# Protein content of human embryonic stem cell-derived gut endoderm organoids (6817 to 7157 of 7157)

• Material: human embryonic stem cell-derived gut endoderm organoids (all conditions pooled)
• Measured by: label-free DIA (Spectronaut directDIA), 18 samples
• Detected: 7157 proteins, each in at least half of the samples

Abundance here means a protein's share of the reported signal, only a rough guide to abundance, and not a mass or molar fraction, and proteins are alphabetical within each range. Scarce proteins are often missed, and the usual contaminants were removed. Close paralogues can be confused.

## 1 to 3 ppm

| gene | name |
| --- | --- |
| ABCC10 | ATP-binding cassette sub-family C member 10 |
| ABCC5 | ATP-binding cassette sub-family C member 5 |
| ACVR2A | Activin receptor type-2A |
| ADGRA3 | Adhesion G protein-coupled receptor A3 |
| AEBP2 | Zinc finger protein AEBP2 |
| AKAP11 | A-kinase anchor protein 11 |
| ALDOB | Fructose-bisphosphate aldolase B |
| AMN1 | Protein AMN1 homolog |
| AMOTL2 | Angiomotin-like protein 2 |
| ANKRD13A | Ankyrin repeat domain-containing protein 13A |
| ANKRD39 | Ankyrin repeat domain-containing protein 39 |
| ANKRD50 | Ankyrin repeat domain-containing protein 50 |
| ANPEP | Aminopeptidase N |
| ANXA1 | Annexin A1 |
| AP4B1 | AP-4 complex subunit beta-1 |
| AP5Z1 | AP-5 complex subunit zeta-1 |
| APOBEC3F | DNA dC->dU-editing enzyme APOBEC-3F |
| APOBEC3G | DNA dC->dU-editing enzyme APOBEC-3G |
| ARL5A | ADP-ribosylation factor-like protein 5A |
| ATP13A2 | Polyamine-transporting ATPase 13A2 |
| ATP9B | Isoform of O43861, ATPase class II type 9B |
| BRAF | Serine/threonine-protein kinase B-raf |
| BSPRY | B box and SPRY domain-containing protein |
| BTBD9 | BTB/POZ domain-containing protein 9 |
| C11orf52 | Uncharacterized protein C11orf52 |
| C18orf32 | UPF0729 protein C18orf32 |
| C2CD4C | C2 calcium-dependent domain-containing protein 4C |
| CALCOCO1 | Calcium-binding and coiled-coil domain-containing protein 1 |
| CAMKMT | Calmodulin-lysine N-methyltransferase |
| CARD8 | Caspase recruitment domain-containing protein 8 |
| CCDC82 | Coiled-coil domain-containing protein 82 |
| CCNE1 | G1/S-specific cyclin-E1 |
| CENPQ | Centromere protein Q |
| CEP120 | Centrosomal protein of 120 kDa |
| CEP70 | Centrosomal protein of 70 kDa |
| CEP85L | Centrosomal protein of 85 kDa-like |
| CHML | Rab proteins geranylgeranyltransferase component A 2 |
| CHMP4C | Charged multivesicular body protein 4c |
| CIR1 | Corepressor interacting with RBPJ 1 |
| CLDN6 | Claudin-6 |
| CLEC16A | Protein CLEC16A |
| CLIC6 | Chloride intracellular channel protein 6 |
| CNTLN | Centlein |
| CNTNAP4 | Contactin-associated protein-like 4 |
| COBLL1 | Cordon-bleu protein-like 1 |
| COP1 | E3 ubiquitin-protein ligase COP1 |
| CORO1A | Coronin-1A |
| CPT1A | Carnitine O-palmitoyltransferase 1, liver isoform |
| CRYBG1 | Beta/gamma crystallin domain-containing protein 1 |
| CSRP1 | Cysteine and glycine-rich protein 1 |
| CTTNBP2 | Cortactin-binding protein 2 |
| CTU2 | Cytoplasmic tRNA 2-thiolation protein 2 |
| DENND2B | DENN domain-containing protein 2B |
| DENND2C | DENN domain-containing protein 2C |
| DENND6A | Protein DENND6A |
| DGKQ | Diacylglycerol kinase theta |
| DNAJB5 | DnaJ homolog subfamily B member 5 |
| DPP8 | Dipeptidyl peptidase 8 |
| EFEMP1 | EGF-containing fibulin-like extracellular matrix protein 1 |
| EIF2AK1 | Eukaryotic translation initiation factor 2-alpha kinase 1 |
| ELP4 | Isoform of Q96EB1, Elongator complex protein 4 |
| ELP5 | Elongator complex protein 5 |
| EPDR1 | Mammalian ependymin-related protein 1 |
| EPG5 | Ectopic P granules protein 5 homolog |
| ERLIN1 | Erlin-1 |
| ERVH48-1 | Suppressyn |
| F10 | Coagulation factor X |
| FAAP100 | Fanconi anemia core complex-associated protein 100 |
| FAM177A1 | Protein FAM177A1 |
| FAM83F | Protein FAM83F |
| FANCG | Fanconi anemia group G protein |
| FAR2 | Fatty acyl-CoA reductase 2 |
| FBN1 | Fibrillin-1 |
| FBXO44 | F-box only protein 44 |
| FBXO5 | F-box only protein 5 |
| FBXW8 | F-box/WD repeat-containing protein 8 |
| FCGRT | IgG receptor FcRn large subunit p51 |
| FCHSD1 | F-BAR and double SH3 domains protein 1 |
| FGF17 | Fibroblast growth factor 17 |
| FGFR4 | Fibroblast growth factor receptor 4 |
| FHIP1A | FHF complex subunit HOOK-interacting protein 1A |
| FOXO1 | Forkhead box protein O1 |
| FOXO3B | Forkhead box protein O3B |
| FRMD4A | Isoform of Q9P2Q2, FERM domain-containing protein |
| FZD6 | Frizzled-6 |
| GAL | Galanin peptides |
| GALNT10 | Polypeptide N-acetylgalactosaminyltransferase 10 |
| GAP43 | Neuromodulin |
| GIPC3 | PDZ domain-containing protein GIPC3 |
| GJC1 | Gap junction gamma-1 protein |
| GKAP1 | G kinase-anchoring protein 1 |
| GLCCI1 | Glucocorticoid-induced transcript 1 protein |
| GNE | Bifunctional UDP-N-acetylglucosamine 2-epimerase/N-acetylmannosamine kinase |
| GPATCH2L | G patch domain-containing protein 2-like |
| GZF1 | GDNF-inducible zinc finger protein 1 |
| HDAC10 | Polyamine deacetylase HDAC10 |
| HNF4A | Hepatocyte nuclear factor 4-alpha |
| HPS3 | BLOC-2 complex member HPS3 |
| HS6ST1 | Heparan-sulfate 6-O-sulfotransferase 1 |
| HSF2 | Heat shock factor protein 2 |
| HSPA12A | Heat shock 70 kDa protein 12A |
| HVCN1 | Voltage-gated hydrogen channel 1 |
| ICE1 | Little elongation complex subunit 1 |
| IFIT5 | Interferon-induced protein with tetratricopeptide repeats 5 |
| IFT57 | Intraflagellar transport protein 57 homolog |
| INA | Alpha-internexin |
| JMJD7 | Bifunctional peptidase and (3S)-lysyl hydroxylase JMJD7 |
| JRK | Jerky protein homolog |
| KCP | Kielin/chordin-like protein |
| KIAA0753 | Protein moonraker |
| KLF8 | Krueppel-like factor 8 |
| KLHL4 | Kelch-like protein 4 |
| KSR1 | Kinase suppressor of Ras 1 |
| KYAT1 | Kynurenine--oxoglutarate transaminase 1 |
| LARGE2 | Xylosyl- and glucuronyltransferase LARGE2 |
| LINGO1 | Leucine-rich repeat and immunoglobulin-like domain-containing nogo receptor-interacting protein 1 |
| LMBRD2 | G-protein coupled receptor-associated protein LMBRD2 |
| LPCAT4 | Lysophospholipid acyltransferase LPCAT4 |
| LRR1 | Leucine-rich repeat protein 1 |
| MAGEB16 | Melanoma-associated antigen B16 |
| MAGEL2 | MAGE-like protein 2 |
| MALSU1 | Mitochondrial assembly of ribosomal large subunit protein 1 |
| MAP9 | Microtubule-associated protein 9 |
| MBD1 | Methyl-CpG-binding domain protein 1 |
| MCRS1 | Microspherule protein 1 |
| MEF2D | Myocyte-specific enhancer factor 2D |
| MEGF6 | Multiple epidermal growth factor-like domains protein 6 |
| MICAL3 | [F-actin]-monooxygenase MICAL3 |
| MICALL1 | MICAL-like protein 1 |
| MIER3 | Mesoderm induction early response protein 3 |
| MLLT10 | Protein AF-10 |
| MLXIP | MLX-interacting protein |
| MMP2 | 72 kDa type IV collagenase |
| MRPL52 | Large ribosomal subunit protein mL52 |
| MRPS33 | Small ribosomal subunit protein mS33 |
| MSANTD7 | Myb/SANT-like DNA-binding domain-containing protein 7 |
| MSL2 | E3 ubiquitin-protein ligase MSL2 |
| MTO1 | 5-taurinomethyluridine-[tRNA] synthase subunit MTO1, mitochondrial |
| MTRF1L | Peptide chain release factor 1-like, mitochondrial |
| MTSS2 | Protein MTSS 2 |
| MYCBP2 | E3 ubiquitin-protein ligase MYCBP2 |
| MYO10 | Unconventional myosin-X |
| NANP | N-acylneuraminate-9-phosphatase |
| NDUFAF6 | NADH dehydrogenase (ubiquinone) complex I, assembly factor 6 |
| NHSL1 | NHS-like protein 1 |
| NUDT19 | Acyl-coenzyme A diphosphatase NUDT19 |
| OFD1 | Centriole and centriolar satellite protein OFD1 |
| OVOL2 | Transcription factor Ovo-like 2 |
| PARP4 | Protein mono-ADP-ribosyltransferase PARP4 |
| PBLD | Phenazine biosynthesis-like domain-containing protein |
| PCDHGB7 | Protocadherin gamma-B7 |
| PCSK2 | Neuroendocrine convertase 2 |
| PDSS1 | All trans-polyprenyl-diphosphate synthase PDSS1 |
| PEX13 | Peroxisomal membrane protein PEX13 |
| PIP5K1A | Phosphatidylinositol 4-phosphate 5-kinase type-1 alpha |
| PJA2 | E3 ubiquitin-protein ligase Praja-2 |
| POSTN | Periostin |
| PPM1L | Protein phosphatase 1L |
| PPP1R13B | Isoform of Q96KQ4, Apoptosis-stimulating of p53 protein 1 |
| PPP1R35 | Protein phosphatase 1 regulatory subunit 35 |
| PPP2R3B | Serine/threonine-protein phosphatase 2A regulatory subunit B'' subunit beta |
| PRC1 | Protein regulator of cytokinesis 1 |
| PRRT1B | Proline rich transmembrane protein 1B |
| PSMG2 | Proteasome assembly chaperone 2 |
| PTGS1 | Prostaglandin G/H synthase 1 |
| PTP4A1 | Protein tyrosine phosphatase type IVA 1 |
| PTPMT1 | Phosphatidylglycerophosphatase and protein-tyrosine phosphatase 1 |
| QRSL1 | Glutamyl-tRNA(Gln) amidotransferase subunit A, mitochondrial |
| R3HDM1 | R3H domain-containing protein 1 |
| R3HDM2 | R3H domain-containing protein 2 |
| RAB39B | Ras-related protein Rab-39B |
| RAD54B | DNA repair and recombination protein RAD54B |
| RAP1GAP2 | Rap1 GTPase-activating protein 2 |
| RARRES2 | Retinoic acid receptor responder protein 2 |
| RBAK | RB-associated KRAB zinc finger protein |
| RBCK1 | RanBP-type and C3HC4-type zinc finger-containing protein 1 |
| RBX1 | E3 ubiquitin-protein ligase RBX1 |
| RECQL4 | ATP-dependent DNA helicase Q4 |
| RFWD3 | E3 ubiquitin-protein ligase RFWD3 |
| RFX2 | DNA-binding protein RFX2 |
| RGS10 | Regulator of G-protein signaling 10 |
| RHOC | Rho-related GTP-binding protein RhoC |
| RNF115 | E3 ubiquitin-protein ligase RNF115 |
| RNF145 | RING finger protein 145 |
| RNF168 | E3 ubiquitin-protein ligase RNF168 |
| RNF26 | E3 ubiquitin-protein ligase RNF26 |
| RXRB | Retinoic acid receptor RXR-beta |
| SAMD11 | Sterile alpha motif domain-containing protein 11 |
| SAMD12 | Sterile alpha motif domain-containing protein 12 |
| SARM1 | NAD(+) hydrolase SARM1 |
| SDC3 | Syndecan-3 |
| SEPSECS | O-phosphoseryl-tRNA(Sec) selenium transferase |
| SESN2 | Sestrin-2 |
| SGCE | Isoform of O43556, Epsilon-sarcoglycan |
| SH2D4A | SH2 domain-containing protein 4A |
| SH3YL1 | SH3 domain-containing YSC84-like protein 1 |
| SHROOM3 | Protein Shroom3 |
| SHROOM4 | Protein Shroom4 |
| SIDT2 | SID1 transmembrane family member 2 |
| SIPA1L2 | Signal-induced proliferation-associated 1-like protein 2 |
| SKA1 | SKA complex subunit 1 |
| SLC29A3 | Equilibrative nucleoside transporter 3 |
| SLC30A5 | Proton-coupled zinc antiporter SLC30A5 |
| SLC33A1 | Acetyl-coenzyme A transporter 1 |
| SLC39A1 | Zinc transporter ZIP1 |
| SLC4A4 | Electrogenic sodium bicarbonate cotransporter 1 |
| SLF2 | SMC5-SMC6 complex localization factor protein 2 |
| SLFN13 | Schlafen family member 13 |
| SLX4IP | Protein SLX4IP |
| SNRNP35 | U11/U12 small nuclear ribonucleoprotein 35 kDa protein |
| SNX29 | Sorting nexin-29 |
| SP4 | Transcription factor Sp4 |
| SREBF1 | Sterol regulatory element-binding protein 1 |
| SS18L1 | Calcium-responsive transactivator |
| SSR3 | Translocon-associated protein subunit gamma |
| ST6GAL1 | Beta-galactoside alpha-2,6-sialyltransferase 1 |
| STAP2 | Signal-transducing adaptor protein 2 |
| STIL | SCL-interrupting locus protein |
| STK33 | Serine/threonine-protein kinase 33 |
| STON1 | Stonin-1 |
| SYN1 | Synapsin-1 |
| SZT2 | KICSTOR complex protein SZT2 |
| TADA1 | Transcriptional adapter 1 |
| TAF1A | TATA box-binding protein-associated factor RNA polymerase I subunit A |
| TANC1 | Protein TANC1 |
| TBC1D1 | TBC1 domain family member 1 |
| TBC1D10A | TBC1 domain family member 10A |
| TBC1D7 | TBC1 domain family member 7 |
| TCEAL2 | Transcription elongation factor A protein-like 2 |
| TCHP | Trichoplein keratin filament-binding protein |
| TEPSIN | AP-4 complex accessory subunit Tepsin |
| TERF1 | Telomeric repeat-binding factor 1 |
| TFPI | Tissue factor pathway inhibitor |
| THAP4 | Peroxynitrite isomerase THAP4 |
| TIAM1 | Rho guanine nucleotide exchange factor TIAM1 |
| TMCC1 | Transmembrane and coiled-coil domains protein 1 |
| TMEM102 | Transmembrane protein 102 |
| TPGS1 | Tubulin polyglutamylase complex subunit 1 |
| TPST1 | Protein-tyrosine sulfotransferase 1 |
| TRIM39 | E3 ubiquitin-protein ligase TRIM39 |
| TRMT13 | tRNA:m(4)X modification enzyme TRM13 homolog |
| TSPYL2 | Testis-specific Y-encoded-like protein 2 |
| TTC21B | Tetratricopeptide repeat protein 21B |
| TUBGCP5 | Gamma-tubulin complex component 5 |
| TXNDC11 | Thioredoxin domain-containing protein 11 |
| USP42 | Ubiquitin carboxyl-terminal hydrolase 42 |
| USP51 | Ubiquitin carboxyl-terminal hydrolase 51 |
| VAV3 | Guanine nucleotide exchange factor VAV3 |
| VPS54 | Vacuolar protein sorting-associated protein 54 |
| VSIG10 | V-set and immunoglobulin domain-containing protein 10 |
| WDR47 | WD repeat-containing protein 47 |
| WDR62 | WD repeat-containing protein 62 |
| WTIP | Wilms tumor protein 1-interacting protein |
| WWP1 | NEDD4-like E3 ubiquitin-protein ligase WWP1 |
| XPR1 | Solute carrier family 53 member 1 |
| XYLB | Xylulose kinase |
| YAE1 | Protein YAE1 homolog |
| YBX2 | Y-box-binding protein 2 |
| ZDHHC21 | Palmitoyltransferase ZDHHC21 |
| ZDHHC6 | Palmitoyltransferase ZDHHC6 |
| ZIC3 | Zinc finger protein ZIC 3 |
| ZNF106 | Zinc finger protein 106 |
| ZNF131 | Zinc finger protein 131 |
| ZNF134 | Zinc finger protein 134 |
| ZNF174 | Zinc finger protein 174 |
| ZNF184 | Zinc finger protein 184 |
| ZNF20 | Zinc finger protein 20 |
| ZNF205 | Transcriptional repressor RHIT |
| ZNF235 | Zinc finger protein 235 |
| ZNF250 | Zinc finger protein 250 |
| ZNF263 | Zinc finger protein 263 |
| ZNF264 | Zinc finger protein 264 |
| ZNF3 | Zinc finger protein 3 |
| ZNF302 | Zinc finger protein 302 |
| ZNF324 | Zinc finger protein 324A |
| ZNF35 | Zinc finger protein 35 |
| ZNF483 | Zinc finger protein 483 |
| ZNF500 | Zinc finger protein 500 |
| ZNF501 | Zinc finger protein 501 |
| ZNF518B | Zinc finger protein 518B |
| ZNF551 | Zinc finger protein 551 |
| ZNF567 | Isoform of Q8N184, Zinc finger protein 567 |
| ZNF576 | Zinc finger protein 576 |
| ZNF605 | Zinc finger protein 605 |
| ZNF646 | Zinc finger protein 646 |
| ZNF7 | Zinc finger protein 7 |
| ZNF71 | Isoform of Q9NQZ8, Endothelial zinc finger protein-induced by tumor necrosis factor alpha |
| ZNF777 | Zinc finger protein 777 |
| ZNF792 | Zinc finger protein 792 |
| ZNF805 | Zinc finger protein 805 |
| ZNF84 | Zinc finger protein 84 |
| ZNF892 | Zinc finger protein 892 |
| ZNHIT1 | Zinc finger HIT domain-containing protein 1 |
| ZRANB3 | DNA annealing helicase and endonuclease ZRANB3 |

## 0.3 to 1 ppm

| symbol | protein |
| --- | --- |
| ADCY7 | Adenylate cyclase type 7 |
| ALG9 | Alpha-1,2-mannosyltransferase ALG9 |
| ARL13B | ADP-ribosylation factor-like protein 13B |
| ATF2 | Isoform of P15336, Cyclic AMP-dependent transcription factor ATF-2 |
| BAHCC1 | BAH and coiled-coil domain-containing protein 1 |
| CALCOCO2 | Calcium-binding and coiled-coil domain-containing protein 2 |
| CENPL | Centromere protein L |
| CEP112 | Centrosomal protein of 112 kDa |
| CERS5 | Ceramide synthase 5 |
| CTNND2 | Catenin delta-2 |
| DNAJC18 | DnaJ homolog subfamily C member 18 |
| DOT1L | Histone-lysine N-methyltransferase, H3 lysine-79 specific |
| ESCO1 | N-acetyltransferase ESCO1 |
| FAM204A | Protein FAM204A |
| GTF3A | Transcription factor IIIA |
| IFNGR1 | Interferon gamma receptor 1 |
| INO80B | INO80 complex subunit B |
| JMY | Junction-mediating and -regulatory protein |
| MOB3A | MOB kinase activator 3A |
| MRPS14 | Small ribosomal subunit protein uS14m |
| MTMR7 | Phosphatidylinositol-3-phosphate phosphatase MTMR7 |
| NCOA4 | Nuclear receptor coactivator 4 |
| NFKBIB | NF-kappa-B inhibitor beta |
| NFX1 | Transcriptional repressor NF-X1 |
| PHF20 | PHD finger protein 20 |
| PHF20L1 | PHD finger protein 20-like protein 1 |
| PLCL2 | Inactive phospholipase C-like protein 2 |
| PLPP1 | Phospholipid phosphatase 1 |
| RNF41 | E3 ubiquitin-protein ligase NRDP1 |
| RPGR | X-linked retinitis pigmentosa GTPase regulator |
| SETD5 | Histone-lysine N-methyltransferase SETD5 |
| SMYD2 | N-lysine methyltransferase SMYD2 |
| TCF4 | Transcription factor 4 |
| TIMP2 | Metalloproteinase inhibitor 2 |
| TRANK1 | TPR and ankyrin repeat-containing protein 1 |
| TTLL4 | Tubulin monoglutamylase TTLL4 |
| UBOX5 | RING finger protein 37 |
| WASF3 | Actin-binding protein WASF3 |
| WDR76 | WD repeat-containing protein 76 |
| YAF2 | YY1-associated factor 2 |
| ZFP90 | Zinc finger protein 90 homolog |
| ZNF33A | Zinc finger protein 33A |
| ZNF496 | Zinc finger protein 496 |
| ZNF549 | Zinc finger protein 549 |
| ZSCAN30 | Zinc finger and SCAN domain-containing protein 30 |

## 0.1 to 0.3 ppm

| gene | description |
| --- | --- |
| AMER1 | APC membrane recruitment protein 1 |
| STOM | Stomatin |